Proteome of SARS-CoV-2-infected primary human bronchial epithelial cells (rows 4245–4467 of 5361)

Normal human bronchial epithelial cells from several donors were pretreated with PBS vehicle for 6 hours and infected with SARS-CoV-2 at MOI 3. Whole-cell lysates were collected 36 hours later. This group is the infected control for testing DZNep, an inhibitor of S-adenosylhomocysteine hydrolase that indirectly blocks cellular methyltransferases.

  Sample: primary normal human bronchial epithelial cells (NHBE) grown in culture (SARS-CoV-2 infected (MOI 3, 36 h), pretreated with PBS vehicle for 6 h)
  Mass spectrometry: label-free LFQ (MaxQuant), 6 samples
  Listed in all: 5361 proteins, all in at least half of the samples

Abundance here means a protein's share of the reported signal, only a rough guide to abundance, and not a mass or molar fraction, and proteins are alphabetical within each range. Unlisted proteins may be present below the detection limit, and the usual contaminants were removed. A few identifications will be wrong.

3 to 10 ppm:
gene name	protein name
AARS2	Alanine--tRNA ligase, mitochondrial
ADD3	Gamma-adducin
AHCYL2	Adenosylhomocysteinase 3
AKAP10	A-kinase anchor protein 10, mitochondrial
ALAD	Delta-aminolevulinic acid dehydratase
ARHGAP10	Rho GTPase-activating protein 10
ARHGAP23	Rho GTPase-activating protein 23
ASF1A	Histone chaperone ASF1A
ASPSCR1	Tether containing UBX domain for GLUT4
ATE1	Arginyl-tRNA--protein transferase 1
ATP12A	Potassium-transporting ATPase alpha chain 2
ATXN3	Ataxin-3
BACH1	Transcription regulator protein BACH1
BET1L	BET1-like protein
BLOC1S3	Biogenesis of lysosome-related organelles complex 1 subunit 3
BMP1	Bone morphogenetic protein 1
BORCS8	BLOC-1-related complex subunit 8
C6orf47	Uncharacterized protein C6orf47
CACTIN	Splicing factor Cactin
CASC3	Protein CASC3
CBLC	E3 ubiquitin-protein ligase CBL-C
CD2BP2	CD2 antigen cytoplasmic tail-binding protein 2
CD47	Leukocyte surface antigen CD47
CDC42SE1	CDC42 small effector protein 1
CDK5	Cyclin-dependent kinase 5
CDR2L	Cerebellar degeneration-related protein 2-like
CEBPB	CCAAT/enhancer-binding protein beta
CFAP298	Cilia- and flagella-associated protein 298
CHMP5	Charged multivesicular body protein 5
CHUK	Inhibitor of nuclear factor kappa-B kinase subunit alpha
CHURC1	Protein Churchill
CISD2	CDGSH iron-sulfur domain-containing protein 2
CNOT11	CCR4-NOT transcription complex subunit 11
COL4A1/COL4A5	Collagen alpha-1(IV) chain
CPNE2	Copine-2
CRIP1	Cysteine-rich protein 1
CROT	Peroxisomal carnitine O-octanoyltransferase
CSNK1E	Casein kinase I isoform epsilon
CSNK1G1	Casein kinase I isoform gamma-1
CSTF2T	Cleavage stimulation factor subunit 2 tau variant
CTBS	Di-N-acetylchitobiase
CTCF	Transcriptional repressor CTCF
DCAF6	DDB1- and CUL4-associated factor 6
DDB2	DNA damage-binding protein 2
DDX51	ATP-dependent RNA helicase DDX51
DHRS3	Short-chain dehydrogenase/reductase 3
DHRS7B	Dehydrogenase/reductase SDR family member 7B
DNAAF10	Dynein axonemal assembly factor 10
DNAJC25/GNG10	DnaJ homolog subfamily C member 25
EEF2K	Eukaryotic elongation factor 2 kinase
EFEMP1	EGF-containing fibulin-like extracellular matrix protein 1
EIF4ENIF1	Eukaryotic translation initiation factor 4E transporter
EML3	Echinoderm microtubule-associated protein-like 3
EPB41L1	Band 4.1-like protein 1
EPHB2	Ephrin type-B receptor 2
ERBB2	Receptor tyrosine-protein kinase erbB-2
EVI5	Ecotropic viral integration site 5 protein homolog
EXOSC1	Exosome complex component CSL4
EXOSC2	Exosome complex component RRP4
FAM8A1	Protein FAM8A1
FARP1	FERM, ARHGEF and pleckstrin domain-containing protein 1
FASTKD2	FAST kinase domain-containing protein 2, mitochondrial
FBLN1	Fibulin-1
FBXO22	F-box only protein 22
FCHSD1	F-BAR and double SH3 domains protein 1
FERMT2	Fermitin family homolog 2
FSTL1	Follistatin-related protein 1
GALK1	Galactokinase
GCDH	Glutaryl-CoA dehydrogenase, mitochondrial
GNL2	Nucleolar GTP-binding protein 2
GNPAT	Dihydroxyacetone phosphate acyltransferase
GORASP1	Golgi reassembly-stacking protein 1
GPATCH8	G patch domain-containing protein 8
GSTZ1	Maleylacetoacetate isomerase
GTF3C1	General transcription factor 3C polypeptide 1
GTF3C2	General transcription factor 3C polypeptide 2
HAX1	HCLS1-associated protein X-1
HDDC2	5'-deoxynucleotidase HDDC2
HDDC3	Guanosine-3',5'-bis(diphosphate) 3'-pyrophosphohydrolase MESH1
HLA-G	HLA class I histocompatibility antigen, alpha chain G
HS2ST1	Heparan sulfate 2-O-sulfotransferase 1
IFIT1	Antiviral innate immune response effector IFIT1
IL36A	Interleukin-36 alpha
IMP3	U3 small nucleolar ribonucleoprotein protein IMP3
IMPACT	Protein IMPACT
INPP4A	Inositol polyphosphate-4-phosphatase type I A
INTS14	Integrator complex subunit 14
ISOC2	Isochorismatase domain-containing protein 2
KIAA0930	Uncharacterized protein KIAA0930
KIAA1191	Putative monooxygenase p33MONOX
KYAT1	Kynurenine--oxoglutarate transaminase 1
LAMTOR2	Ragulator complex protein LAMTOR2
LIPG	Endothelial lipase
LRCH1	Leucine-rich repeat and calponin homology domain-containing protein 1
LRP10	Low-density lipoprotein receptor-related protein 10
MALT1	Mucosa-associated lymphoid tissue lymphoma translocation protein 1
MBD1	Methyl-CpG-binding domain protein 1
MBLAC2	Acyl-coenzyme A thioesterase MBLAC2
MCM7	DNA replication licensing factor MCM7
MCRIP1	Mapk-regulated corepressor-interacting protein 1
MED4	Mediator of RNA polymerase II transcription subunit 4
MINPP1	Multiple inositol polyphosphate phosphatase 1
MKNK1	MAP kinase-interacting serine/threonine-protein kinase 1
MLKL	Mixed lineage kinase domain-like protein
MLYCD	Malonyl-CoA decarboxylase, mitochondrial
MORC3	MORC family CW-type zinc finger protein 3
MPDZ	Multiple PDZ domain protein
MPG	DNA-3-methyladenine glycosylase
MREG	Melanoregulin
MRPL17	Large ribosomal subunit protein bL17m
MRPL57	Large ribosomal subunit protein mL63
MRPS16	Small ribosomal subunit protein bS16m
MTSS2	Protein MTSS 2
MVB12A	Multivesicular body subunit 12A
NAA30	N-alpha-acetyltransferase 30
NAA38	N-alpha-acetyltransferase 38, NatC auxiliary subunit
NADK2	NAD kinase 2, mitochondrial
NAV2	Neuron navigator 2
NAXD	ATP-dependent (S)-NAD(P)H-hydrate dehydratase
NDRG4	Protein NDRG4
NDST1	Bifunctional heparan sulfate N-deacetylase/N-sulfotransferase 1
NDUFB3	NADH dehydrogenase [ubiquinone] 1 beta subcomplex subunit 3
NEXN	Nexilin
NFAT5	Nuclear factor of activated T-cells 5
NHEJ1	Non-homologous end-joining factor 1
NISCH	Nischarin
NOL9	Polynucleotide 5'-hydroxyl-kinase NOL9
NOTCH3	Neurogenic locus notch homolog protein 3
NUDT16L1	Tudor-interacting repair regulator protein
ORMDL3	ORM1-like protein 3
PARP9	Protein mono-ADP-ribosyltransferase PARP9
PBRM1	Protein polybromo-1
PCM1	Pericentriolar material 1 protein
PDZD8	PDZ domain-containing protein 8
PHKB	Phosphorylase b kinase regulatory subunit beta
PHRF1	PHD and RING finger domain-containing protein 1
PIH1D1	PIH1 domain-containing protein 1
PIK3R1	Phosphatidylinositol 3-kinase regulatory subunit alpha
PJA2	E3 ubiquitin-protein ligase Praja-2
PKP4	Plakophilin-4
PLA2G4E	Cytosolic phospholipase A2 epsilon
PLEKHN1	Pleckstrin homology domain-containing family N member 1
PLEKHO2	Pleckstrin homology domain-containing family O member 2
PNPLA2	Patatin-like phospholipase domain-containing protein 2
POLB	DNA polymerase beta
POLR2M	DNA-directed RNA polymerase II subunit GRINL1A, isoforms 4/5
PPIP5K1	Inositol hexakisphosphate and diphosphoinositol-pentakisphosphate kinase 1
PPOX	Protoporphyrinogen oxidase
PPP2CB	Serine/threonine-protein phosphatase 2A catalytic subunit beta isoform
PPP2R2D	Serine/threonine-protein phosphatase 2A 55 kDa regulatory subunit B delta isoform
PRKCZ	Protein kinase C zeta type
PRMT3	Protein arginine N-methyltransferase 3
PROM2	Prominin-2
PRPF3	U4/U6 small nuclear ribonucleoprotein Prp3
PSMB10	Proteasome subunit beta type-10
PTDSS1	Phosphatidylserine synthase 1
QNG1	Queuosine 5'-phosphate N-glycosylase/hydrolase
QPCTL	Glutaminyl-peptide cyclotransferase-like protein
RAB13	Ras-related protein Rab-13
RAET1G/ULBP2/RAET1L	UL-16 binding protein 5
RBSN	Rabenosyn-5
RELB	Transcription factor RelB
RGL2	Ral guanine nucleotide dissociation stimulator-like 2
RHBDF2	Inactive rhomboid protein 2
RIPK2	Receptor-interacting serine/threonine-protein kinase 2
RNF181	E3 ubiquitin-protein ligase RNF181
RRM1	Ribonucleoside-diphosphate reductase large subunit
RTF2	Replication termination factor 2
RWDD1	RWD domain-containing protein 1
SAMD4A	Protein Smaug homolog 1
SCAF1	Splicing factor, arginine/serine-rich 19
SCAMP4	Secretory carrier-associated membrane protein 4
SCLY	Selenocysteine lyase
SDAD1	Protein SDA1 homolog
SELENOF	Selenoprotein F
SEMA3C	Semaphorin-3C
SEMA4B	Semaphorin-4B
SEPTIN6	Septin-6
SH3BGRL2	SH3 domain-binding glutamic acid-rich-like protein 2
SLC12A6	Solute carrier family 12 member 6
SLC15A4	Solute carrier family 15 member 4
SMAD3	Mothers against decapentaplegic homolog 3
SMCHD1	Structural maintenance of chromosomes flexible hinge domain-containing protein 1
SMYD2	N-lysine methyltransferase SMYD2
SNX7	Sorting nexin-7
SPAG7	Sperm-associated antigen 7
SPNS1	Protein spinster homolog 1
SRPK2	SRSF protein kinase 2
SRPX2	Sushi repeat-containing protein SRPX2
STARD13	StAR-related lipid transfer protein 13
STIM2	Stromal interaction molecule 2
TAGLN3	Transgelin-3
TFIP11	Tuftelin-interacting protein 11
TGFB1I1	Transforming growth factor beta-1-induced transcript 1 protein
THADA	tRNA (32-2'-O)-methyltransferase regulator THADA
THYN1	Thymocyte nuclear protein 1
TIMM21	Mitochondrial import inner membrane translocase subunit Tim21
TMEM63B	Mechanosensitive cation channel TMEM63B
TRAPPC13	Trafficking protein particle complex subunit 13
TRAPPC6B	Trafficking protein particle complex subunit 6B
TRAPPC9	Trafficking protein particle complex subunit 9
TRMT11	tRNA (guanine(10)-N(2))-methyltransferase TRMT11
TXNL4A	Thioredoxin-like protein 4A
UBE2E2	Ubiquitin-conjugating enzyme E2 E2
UBE2L6	Ubiquitin/ISG15-conjugating enzyme E2 L6
UBE2V2	Ubiquitin-conjugating enzyme E2 variant 2
UBL4A	Ubiquitin-like protein 4A
URGCP	Up-regulator of cell proliferation
USP16	Ubiquitin carboxyl-terminal hydrolase 16
UTP11	Probable U3 small nucleolar RNA-associated protein 11
UTP6	U3 small nucleolar RNA-associated protein 6 homolog
VGLL4	Transcription cofactor vestigial-like protein 4
VPS26C	Vacuolar protein sorting-associated protein 26C
VWA1	von Willebrand factor A domain-containing protein 1
WAC	WW domain-containing adapter protein with coiled-coil
WDR46	WD repeat-containing protein 46
WDR81	WD repeat-containing protein 81
XRCC1	DNA repair protein XRCC1
ZBTB7B	Zinc finger and BTB domain-containing protein 7B
ZNF687	Zinc finger protein 687
ZNG1E/ZNG1A/ZNG1C/…	Zinc-regulated GTPase metalloprotein activator 1E
ZNRF2	E3 ubiquitin-protein ligase ZNRF2
ZRANB2	Zinc finger Ran-binding domain-containing protein 2